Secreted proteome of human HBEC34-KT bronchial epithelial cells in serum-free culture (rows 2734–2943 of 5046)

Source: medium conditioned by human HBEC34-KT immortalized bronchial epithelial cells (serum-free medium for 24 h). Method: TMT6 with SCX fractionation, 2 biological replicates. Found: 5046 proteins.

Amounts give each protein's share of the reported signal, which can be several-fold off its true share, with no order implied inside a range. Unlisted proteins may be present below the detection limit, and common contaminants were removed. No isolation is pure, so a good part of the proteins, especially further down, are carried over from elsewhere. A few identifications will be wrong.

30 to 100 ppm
{"gene": "AARS2", "description": "Alanine--tRNA ligase, mitochondrial", "annotated_in": "mitochondrion"}
{"gene": "AARSD1", "description": "Alanyl-tRNA editing protein Aarsd1", "annotated_in": "cytoplasm"}
{"gene": "ABCF3", "description": "ATP-binding cassette sub-family F member 3", "annotated_in": ""}
{"gene": "ABLIM1", "description": "Actin-binding LIM protein 1", "annotated_in": "cytoplasm and cytoskeleton"}
{"gene": "ACOT11", "description": "Acyl-coenzyme A thioesterase 11", "annotated_in": "mitochondrion and cytoplasm"}
{"gene": "ACTR10", "description": "Actin-related protein 10", "annotated_in": "cytoplasm and cytoskeleton"}
{"gene": "ADISSP", "description": "Adipose-secreted signaling protein", "annotated_in": "secreted"}
{"gene": "ALDH3A2", "description": "Aldehyde dehydrogenase family 3 member A2", "annotated_in": "microsome membrane and endoplasmic reticulum"}
{"gene": "ANKRD17", "description": "Ankyrin repeat domain-containing protein 17", "annotated_in": "cytoplasm and nucleus"}
{"gene": "AP3B2", "description": "AP-3 complex subunit beta-2", "annotated_in": "cytoplasmic vesicle and clathrin-coated vesicle membrane"}
{"gene": "AP4E1", "description": "AP-4 complex subunit epsilon-1", "annotated_in": "Golgi"}
{"gene": "ARIH2", "description": "E3 ubiquitin-protein ligase ARIH2", "annotated_in": "nucleus and cytoplasm"}
{"gene": "ASCC3", "description": "Activating signal cointegrator 1 complex subunit 3", "annotated_in": "nucleus and cytoplasm"}
{"gene": "ASF1B", "description": "Histone chaperone ASF1B", "annotated_in": "nucleus and cytoplasm"}
{"gene": "ATAD3B", "description": "ATPase family AAA domain-containing protein 3B", "annotated_in": "mitochondrion"}
{"gene": "ATP6AP1", "description": "V-type proton ATPase subunit S1", "annotated_in": "endoplasmic reticulum and cytoplasmic vesicle"}
{"gene": "AVP", "description": "Vasopressin-neurophysin 2-copeptin", "annotated_in": "secreted"}
{"gene": "BCAT2", "description": "Branched-chain-amino-acid aminotransferase, mitochondrial", "annotated_in": "mitochondrion"}
{"gene": "BCL2L13", "description": "Bcl-2-like protein 13", "annotated_in": "mitochondrion and nucleus"}
{"gene": "BLOC1S1", "description": "Biogenesis of lysosome-related organelles complex 1 subunit 1", "annotated_in": "mitochondrion and cytoplasm"}
{"gene": "BLVRB", "description": "Flavin reductase (NADPH)", "annotated_in": "cytoplasm"}
{"gene": "BPGM", "description": "Bisphosphoglycerate mutase", "annotated_in": ""}
{"gene": "C1orf198", "description": "Uncharacterized protein C1orf198", "annotated_in": "cytoplasm"}
{"gene": "C2CD5", "description": "C2 domain-containing protein 5", "annotated_in": "cytoplasmic vesicle membrane and cytoplasm"}
{"gene": "CA9", "description": "Carbonic anhydrase 9", "annotated_in": "nucleus and nucleolus"}
{"gene": "CACHD1", "description": "VWFA and cache domain-containing protein 1", "annotated_in": "membrane"}
{"gene": "CBFB", "description": "Core-binding factor subunit beta", "annotated_in": "nucleus"}
{"gene": "CD47", "description": "Leukocyte surface antigen CD47", "annotated_in": "cell membrane"}
{"gene": "CDC42EP4", "description": "Cdc42 effector protein 4", "annotated_in": "endomembrane system and cytoplasm"}
{"gene": "CHL1", "description": "Neural cell adhesion molecule L1-like protein", "annotated_in": "cell membrane and secreted"}
{"gene": "CHML", "description": "Rab proteins geranylgeranyltransferase component A 2", "annotated_in": "cytoplasm and cytosol"}
{"gene": "CLNS1A", "description": "Methylosome subunit pICln", "annotated_in": "cytoplasm and cytosol"}
{"gene": "CNPY2", "description": "Protein canopy homolog 2", "annotated_in": "endoplasmic reticulum"}
{"gene": "COASY", "description": "Bifunctional coenzyme A synthase", "annotated_in": "cytoplasm and mitochondrion"}
{"gene": "COPS7B", "description": "COP9 signalosome complex subunit 7b", "annotated_in": "cytoplasm and nucleus"}
{"gene": "COQ8A", "description": "Atypical kinase COQ8A, mitochondrial", "annotated_in": "mitochondrion"}
{"gene": "CPOX", "description": "Oxygen-dependent coproporphyrinogen-III oxidase, mitochondrial", "annotated_in": "mitochondrion"}
{"gene": "CREBBP", "description": "CREB-binding protein", "annotated_in": "cytoplasm and nucleus"}
{"gene": "CRLF1", "description": "Cytokine receptor-like factor 1", "annotated_in": "secreted"}
{"gene": "CSTF2", "description": "Cleavage stimulation factor subunit 2", "annotated_in": "nucleus"}
{"gene": "CWC27", "description": "Spliceosome-associated protein CWC27 homolog", "annotated_in": "nucleus"}
{"gene": "CYCS", "description": "Cytochrome c", "annotated_in": "mitochondrion"}
{"gene": "DAP3", "description": "Small ribosomal subunit protein mS29", "annotated_in": "mitochondrion"}
{"gene": "DBR1", "description": "Lariat debranching enzyme", "annotated_in": "nucleus"}
{"gene": "DENND10", "description": "DENN domain-containing protein 10", "annotated_in": "late endosome"}
{"gene": "DHPS", "description": "Deoxyhypusine synthase", "annotated_in": ""}
{"gene": "DLG3", "description": "Disks large homolog 3", "annotated_in": ""}
{"gene": "DLGAP4", "description": "Disks large-associated protein 4", "annotated_in": "membrane"}
{"gene": "DNAJC2", "description": "DnaJ homolog subfamily C member 2", "annotated_in": "nucleus and cytoplasm"}
{"gene": "DNAJC9", "description": "DnaJ homolog subfamily C member 9", "annotated_in": "nucleus and cytoplasm"}
{"gene": "DRG1", "description": "Developmentally-regulated GTP-binding protein 1", "annotated_in": "nucleus and cytoplasm"}
{"gene": "EGLN1", "description": "Egl nine homolog 1", "annotated_in": "cytoplasm and nucleus"}
{"gene": "EHMT1", "description": "Histone-lysine N-methyltransferase EHMT1", "annotated_in": "nucleus and chromosome"}
{"gene": "EPB41L1", "description": "Band 4.1-like protein 1", "annotated_in": "cytoplasm and cytoskeleton"}
{"gene": "EPDR1", "description": "Mammalian ependymin-related protein 1", "annotated_in": "lysosome and secreted"}
{"gene": "ERGIC3", "description": "Endoplasmic reticulum-Golgi intermediate compartment protein 3", "annotated_in": "endoplasmic reticulum and Golgi"}
{"gene": "EXOSC10", "description": "Exosome complex component 10", "annotated_in": "cytoplasm and nucleus"}
{"gene": "EXTL3", "description": "Exostosin-like 3", "annotated_in": "endoplasmic reticulum and Golgi"}
{"gene": "FAH", "description": "Fumarylacetoacetase", "annotated_in": ""}
{"gene": "FOXRED1", "description": "FAD-dependent oxidoreductase domain-containing protein 1", "annotated_in": "mitochondrion"}
{"gene": "FSTL4", "description": "Follistatin-related protein 4", "annotated_in": "secreted"}
{"gene": "GALK2", "description": "N-acetylgalactosamine kinase", "annotated_in": ""}
{"gene": "GIPC1", "description": "PDZ domain-containing protein GIPC1", "annotated_in": "cytoplasm and membrane"}
{"gene": "GLCE", "description": "D-glucuronyl C5-epimerase", "annotated_in": "Golgi"}
{"gene": "GNB4", "description": "Guanine nucleotide-binding protein subunit beta-4", "annotated_in": ""}
{"gene": "GNE", "description": "Bifunctional UDP-N-acetylglucosamine 2-epimerase/N-acetylmannosamine kinase", "annotated_in": "cytoplasm and cytosol"}
{"gene": "GOPC", "description": "Golgi-associated PDZ and coiled-coil motif-containing protein", "annotated_in": "cytoplasm and Golgi"}
{"gene": "GPC2", "description": "Glypican-2", "annotated_in": "cell membrane and secreted"}
{"gene": "GPKOW", "description": "G-patch domain and KOW motifs-containing protein", "annotated_in": "nucleus"}
{"gene": "GTF3C5", "description": "General transcription factor 3C polypeptide 5", "annotated_in": "nucleus"}
{"gene": "HDAC1", "description": "Histone deacetylase 1", "annotated_in": "nucleus"}
{"gene": "HDGFL3", "description": "Hepatoma-derived growth factor-related protein 3", "annotated_in": "nucleus"}
{"gene": "HERC2", "description": "E3 ubiquitin-protein ligase HERC2", "annotated_in": "cytoplasm and cytoskeleton"}
{"gene": "HRAS", "description": "GTPase HRas", "annotated_in": "cell membrane and Golgi"}
{"gene": "IDH3B", "description": "Isocitrate dehydrogenase [NAD] subunit beta, mitochondrial", "annotated_in": "mitochondrion"}
{"gene": "IRF2BP1", "description": "Interferon regulatory factor 2-binding protein 1", "annotated_in": "nucleus"}
{"gene": "IRF2BP2", "description": "Interferon regulatory factor 2-binding protein 2", "annotated_in": "cytoplasm and nucleus"}
{"gene": "IRF3", "description": "Interferon regulatory factor 3", "annotated_in": "cytoplasm and nucleus"}
{"gene": "KDM3A", "description": "Lysine-specific demethylase 3A", "annotated_in": "cytoplasm and nucleus"}
{"gene": "KDM3B", "description": "Lysine-specific demethylase 3B", "annotated_in": "nucleus"}
{"gene": "KHK", "description": "Ketohexokinase", "annotated_in": ""}
{"gene": "KIAA1143", "description": "Uncharacterized protein KIAA1143", "annotated_in": ""}
{"gene": "KYAT1", "description": "Kynurenine--oxoglutarate transaminase 1", "annotated_in": "cytoplasm and cytosol"}
{"gene": "LCMT1", "description": "Leucine carboxyl methyltransferase 1", "annotated_in": ""}
{"gene": "LIN7A", "description": "Protein lin-7 homolog A", "annotated_in": "cell membrane and basolateral cell membrane"}
{"gene": "LUZP1", "description": "Leucine zipper protein 1", "annotated_in": "cytoplasm and cytoskeleton"}
{"gene": "MARK1", "description": "Serine/threonine-protein kinase MARK1", "annotated_in": "cell membrane and cytoplasm"}
{"gene": "MARK2", "description": "Serine/threonine-protein kinase MARK2", "annotated_in": "cell membrane and cytoplasm"}
{"gene": "MBD3", "description": "Methyl-CpG-binding domain protein 3", "annotated_in": "nucleus and chromosome"}
{"gene": "MEAK7", "description": "MTOR-associated protein MEAK7", "annotated_in": "membrane and cytoplasm"}
{"gene": "MED4", "description": "Mediator of RNA polymerase II transcription subunit 4", "annotated_in": "nucleus"}
{"gene": "METTL1", "description": "tRNA (guanine-N(7)-)-methyltransferase", "annotated_in": "nucleus"}
{"gene": "MOB1B", "description": "MOB kinase activator 1B", "annotated_in": "cytoplasm and nucleus"}
{"gene": "MORC3", "description": "MORC family CW-type zinc finger protein 3", "annotated_in": "nucleus and nucleoplasm"}
{"gene": "MRPL19", "description": "Large ribosomal subunit protein bL19m", "annotated_in": "mitochondrion"}
{"gene": "MRPL3", "description": "Large ribosomal subunit protein uL3m", "annotated_in": "mitochondrion"}
{"gene": "MRPL30", "description": "Large ribosomal subunit protein uL30m", "annotated_in": "mitochondrion"}
{"gene": "MRPS31", "description": "Small ribosomal subunit protein mS31", "annotated_in": "mitochondrion"}
{"gene": "MUL1", "description": "Mitochondrial ubiquitin ligase activator of NFKB 1", "annotated_in": "mitochondrion and peroxisome"}
{"gene": "NCAPG2", "description": "Condensin-2 complex subunit G2", "annotated_in": "nucleus"}
{"gene": "NCLN", "description": "BOS complex subunit NCLN", "annotated_in": "endoplasmic reticulum"}
{"gene": "NCOA1", "description": "Nuclear receptor coactivator 1", "annotated_in": "nucleus"}
{"gene": "NDUFA7", "description": "NADH dehydrogenase [ubiquinone] 1 alpha subcomplex subunit 7", "annotated_in": "mitochondrion"}
{"gene": "NEGR1", "description": "Neuronal growth regulator 1", "annotated_in": "cell membrane"}
{"gene": "NF2", "description": "Merlin", "annotated_in": "cell projection and filopodium membrane"}
{"gene": "NKRF", "description": "NF-kappa-B-repressing factor", "annotated_in": "nucleus and nucleolus"}
{"gene": "NOL3", "description": "Nucleolar protein 3", "annotated_in": "nucleus and nucleolus"}
{"gene": "NOSIP", "description": "Nitric oxide synthase-interacting protein", "annotated_in": "cytoplasm and nucleus"}
{"gene": "NPEPL1", "description": "Probable aminopeptidase NPEPL1", "annotated_in": ""}
{"gene": "NSMCE3", "description": "Non-structural maintenance of chromosomes element 3 homolog", "annotated_in": "cytoplasm and nucleus"}
{"gene": "NSUN5", "description": "28S rRNA (cytosine-C(5))-methyltransferase", "annotated_in": "nucleus and nucleolus"}
{"gene": "NUDT4", "description": "Diphosphoinositol polyphosphate phosphohydrolase 2", "annotated_in": "cytoplasm"}
{"gene": "NUP107", "description": "Nuclear pore complex protein Nup107", "annotated_in": "nucleus and nuclear pore complex"}
{"gene": "NUP160", "description": "Nuclear pore complex protein Nup160", "annotated_in": "nucleus and nuclear pore complex"}
{"gene": "NUSAP1", "description": "E9PB35_HUMAN Nucleolar and spindle-associated protein 1", "annotated_in": ""}
{"gene": "NXF1", "description": "Nuclear RNA export factor 1", "annotated_in": "nucleus and nucleoplasm"}
{"gene": "OCIAD2", "description": "OCIA domain-containing protein 2", "annotated_in": "endosome and mitochondrion"}
{"gene": "PAAF1", "description": "Proteasomal ATPase-associated factor 1", "annotated_in": ""}
{"gene": "PALMD", "description": "Palmdelphin", "annotated_in": "cytoplasm and cell projection"}
{"gene": "PCDH8", "description": "Protocadherin-8", "annotated_in": "cell membrane and cell projection"}
{"gene": "PCNT", "description": "Pericentrin", "annotated_in": "cytoplasm and cytoskeleton"}
{"gene": "PDE12", "description": "2',5'-phosphodiesterase 12", "annotated_in": "mitochondrion"}
{"gene": "PFDN4", "description": "Prefoldin subunit 4", "annotated_in": "nucleus and cytoplasm"}
{"gene": "PFKFB2", "description": "6-phosphofructo-2-kinase/fructose-2,6-bisphosphatase 2", "annotated_in": ""}
{"gene": "PHACTR4", "description": "Phosphatase and actin regulator 4", "annotated_in": "cytoplasm and cell projection"}
{"gene": "PHF14", "description": "PHD finger protein 14", "annotated_in": "nucleus and chromosome"}
{"gene": "PLCB1", "description": "1-phosphatidylinositol 4,5-bisphosphate phosphodiesterase beta-1", "annotated_in": "nucleus and cytoplasm"}
{"gene": "PLD3", "description": "5'-3' exonuclease PLD3", "annotated_in": "endoplasmic reticulum and lysosome"}
{"gene": "PM20D2", "description": "Xaa-Arg dipeptidase", "annotated_in": ""}
{"gene": "PNKP", "description": "Bifunctional polynucleotide phosphatase/kinase", "annotated_in": "nucleus and chromosome"}
{"gene": "POGZ", "description": "Pogo transposable element with ZNF domain", "annotated_in": "nucleus and chromosome"}
{"gene": "PPAN", "description": "Suppressor of SWI4 1 homolog", "annotated_in": "nucleus and nucleolus"}
{"gene": "PPP6R1", "description": "Serine/threonine-protein phosphatase 6 regulatory subunit 1", "annotated_in": "cytoplasm"}
{"gene": "PRKAG1", "description": "5'-AMP-activated protein kinase subunit gamma-1", "annotated_in": ""}
{"gene": "PRKCA", "description": "Protein kinase C alpha type", "annotated_in": "cytoplasm and cell membrane"}
{"gene": "PRKCI", "description": "Protein kinase C iota type", "annotated_in": "cytoplasm and membrane"}
{"gene": "PSME3IP1", "description": "PSME3-interacting protein", "annotated_in": "nucleus"}
{"gene": "PSMG1", "description": "Proteasome assembly chaperone 1", "annotated_in": "cytoplasm and endoplasmic reticulum"}
{"gene": "PSPH", "description": "Phosphoserine phosphatase", "annotated_in": "cytoplasm and cytosol"}
{"gene": "PTPN12", "description": "Tyrosine-protein phosphatase non-receptor type 12", "annotated_in": "cytoplasm and cell junction"}
{"gene": "PUS1", "description": "Pseudouridylate synthase 1 homolog", "annotated_in": "mitochondrion and nucleus"}
{"gene": "PWP1", "description": "Periodic tryptophan protein 1 homolog", "annotated_in": "nucleus and nucleolus"}
{"gene": "RAB1B", "description": "Ras-related protein Rab-1B", "annotated_in": "cytoplasm and membrane"}
{"gene": "RAB25", "description": "Ras-related protein Rab-25", "annotated_in": "cell membrane and cytoplasmic vesicle"}
{"gene": "RAB3C", "description": "Ras-related protein Rab-3C", "annotated_in": "cell membrane"}
{"gene": "RAD21", "description": "Double-strand-break repair protein rad21 homolog", "annotated_in": "nucleus and chromosome"}
{"gene": "RBM15", "description": "RNA-binding protein 15", "annotated_in": "nucleus and nucleoplasm"}
{"gene": "RC3H2", "description": "Roquin-2", "annotated_in": "cytoplasm and p-body"}
{"gene": "RFC2", "description": "Replication factor C subunit 2", "annotated_in": "nucleus"}
{"gene": "RHOG", "description": "Rho-related GTP-binding protein RhoG", "annotated_in": "cell membrane"}
{"gene": "RMDN3", "description": "Regulator of microtubule dynamics protein 3", "annotated_in": "mitochondrion and cytoplasm"}
{"gene": "RNASEH2A", "description": "Ribonuclease H2 subunit A", "annotated_in": "nucleus"}
{"gene": "RPIA", "description": "Ribose-5-phosphate isomerase", "annotated_in": ""}
{"gene": "RPL36", "description": "Large ribosomal subunit protein eL36", "annotated_in": "cytoplasm and cytosol"}
{"gene": "RPL9", "description": "Large ribosomal subunit protein uL6", "annotated_in": "cytoplasm"}
{"gene": "RPS25", "description": "Small ribosomal subunit protein eS25", "annotated_in": "cytoplasm"}
{"gene": "RPS6KA5", "description": "Ribosomal protein S6 kinase alpha-5", "annotated_in": "nucleus and cytoplasm"}
{"gene": "RRAS", "description": "Ras-related protein R-Ras", "annotated_in": "cell membrane"}
{"gene": "RTN1", "description": "Reticulon-1", "annotated_in": "endoplasmic reticulum and Golgi"}
{"gene": "SCAF1", "description": "Splicing factor, arginine/serine-rich 19", "annotated_in": "nucleus"}
{"gene": "SCAMP4", "description": "Secretory carrier-associated membrane protein 4", "annotated_in": "membrane"}
{"gene": "SEC24D", "description": "Protein transport protein Sec24D", "annotated_in": "cytoplasmic vesicle and copii-coated vesicle membrane"}
{"gene": "SEPTIN5", "description": "Septin-5", "annotated_in": "cytoplasm and cytoskeleton"}
{"gene": "SERPINA2", "description": "Alpha-1-antitrypsin-related protein", "annotated_in": "endoplasmic reticulum"}
{"gene": "SETD7", "description": "Histone-lysine N-methyltransferase SETD7", "annotated_in": "nucleus and chromosome"}
{"gene": "SH3BP1", "description": "SH3 domain-binding protein 1", "annotated_in": "cell projection and cell junction"}
{"gene": "SLC25A11", "description": "Mitochondrial 2-oxoglutarate/malate carrier protein", "annotated_in": "mitochondrion"}
{"gene": "SLC25A13", "description": "Electrogenic aspartate/glutamate antiporter SLC25A13, mitochondrial", "annotated_in": "mitochondrion"}
{"gene": "SLC7A5", "description": "Large neutral amino acids transporter small subunit 1", "annotated_in": "apical cell membrane and cell membrane"}
{"gene": "SMAP1", "description": "Stromal membrane-associated protein 1", "annotated_in": "cell membrane"}
{"gene": "SMARCD1", "description": "SWI/SNF-related matrix-associated actin-dependent regulator of chromatin subfamily D member 1", "annotated_in": "nucleus"}
{"gene": "SMN1", "description": "Survival motor neuron protein", "annotated_in": "nucleus and gem"}
{"gene": "SNX15", "description": "Sorting nexin-15", "annotated_in": "cytoplasm and membrane"}
{"gene": "SPAG5", "description": "Sperm-associated antigen 5", "annotated_in": "cytoplasm and cytoskeleton"}
{"gene": "SRGAP1", "description": "SLIT-ROBO Rho GTPase-activating protein 1", "annotated_in": ""}
{"gene": "SRPK1", "description": "SRSF protein kinase 1", "annotated_in": "cytoplasm and nucleus"}
{"gene": "SRRM1", "description": "E9PCT1_HUMAN Serine/arginine repetitive matrix protein 1", "annotated_in": ""}
{"gene": "SRRM1", "description": "Serine/arginine repetitive matrix protein 1", "annotated_in": "nucleus"}
{"gene": "STAT5B", "description": "Signal transducer and activator of transcription 5B", "annotated_in": "cytoplasm and nucleus"}
{"gene": "STK38", "description": "Serine/threonine-protein kinase 38", "annotated_in": "nucleus and cytoplasm"}
{"gene": "STK39", "description": "STE20/SPS1-related proline-alanine-rich protein kinase", "annotated_in": "cytoplasm and nucleus"}
{"gene": "STX1A", "description": "Syntaxin-1A", "annotated_in": "cytoplasmic vesicle and secretory vesicle"}
{"gene": "SULF1", "description": "Extracellular sulfatase Sulf-1", "annotated_in": "endoplasmic reticulum and Golgi"}
{"gene": "SUMO2", "description": "Small ubiquitin-related modifier 2", "annotated_in": "nucleus and pml body"}
{"gene": "SVIP", "description": "Small VCP/p97-interacting protein", "annotated_in": "membrane and smooth endoplasmic reticulum membrane"}
{"gene": "TACC3", "description": "Transforming acidic coiled-coil-containing protein 3", "annotated_in": "cytoplasm and cytoskeleton"}
{"gene": "TARS2", "description": "Threonine--tRNA ligase, mitochondrial", "annotated_in": "mitochondrion"}
{"gene": "TBC1D23", "description": "TBC1 domain family member 23", "annotated_in": "Golgi and cytoplasmic vesicle"}
{"gene": "TBRG4", "description": "FAST kinase domain-containing protein 4", "annotated_in": "mitochondrion"}
{"gene": "THBS3", "description": "Thrombospondin-3", "annotated_in": ""}
{"gene": "THOC3", "description": "THO complex subunit 3", "annotated_in": "nucleus"}
{"gene": "THSD4", "description": "Thrombospondin type-1 domain-containing protein 4", "annotated_in": "secreted and extracellular space"}
{"gene": "TIA1", "description": "Cytotoxic granule associated RNA binding protein TIA1", "annotated_in": "nucleus and cytoplasm"}
{"gene": "TICAM2", "description": "TIR domain-containing adapter molecule 2", "annotated_in": "cytoplasm and Golgi"}
{"gene": "TMEM25", "description": "Transmembrane protein 25", "annotated_in": "cell membrane and secreted"}
{"gene": "TPMT", "description": "Thiopurine S-methyltransferase", "annotated_in": "cytoplasm"}
{"gene": "TRIM9", "description": "E3 ubiquitin-protein ligase TRIM9", "annotated_in": "cytoplasm and cell projection"}
{"gene": "TSPYL5", "description": "Testis-specific Y-encoded-like protein 5", "annotated_in": ""}
{"gene": "TTC7B", "description": "Tetratricopeptide repeat protein 7B", "annotated_in": "cytoplasm and cytosol"}
{"gene": "U2AF1", "description": "Splicing factor U2AF 35 kDa subunit", "annotated_in": "nucleus"}
{"gene": "UBR7", "description": "Putative E3 ubiquitin-protein ligase UBR7", "annotated_in": ""}
{"gene": "ULK3", "description": "Serine/threonine-protein kinase ULK3", "annotated_in": "cytoplasm"}
{"gene": "UROD", "description": "Uroporphyrinogen decarboxylase", "annotated_in": "cytoplasm and cytosol"}
{"gene": "USF2", "description": "Upstream stimulatory factor 2", "annotated_in": "nucleus"}
{"gene": "USP48", "description": "Ubiquitin carboxyl-terminal hydrolase 48", "annotated_in": "cytoplasm and nucleus"}
{"gene": "VPS45", "description": "Vacuolar protein sorting-associated protein 45", "annotated_in": "Golgi and endosome membrane"}
{"gene": "WASHC2A", "description": "WASH complex subunit 2A", "annotated_in": "early endosome membrane and cell membrane"}
{"gene": "XRCC4", "description": "DNA repair protein XRCC4", "annotated_in": "nucleus and chromosome"}
{"gene": "ZC3H13", "description": "Zinc finger CCCH domain-containing protein 13", "annotated_in": "nucleus and nucleoplasm"}
{"gene": "ZMYND8", "description": "MYND-type zinc finger-containing chromatin reader ZMYND8", "annotated_in": "nucleus and chromosome"}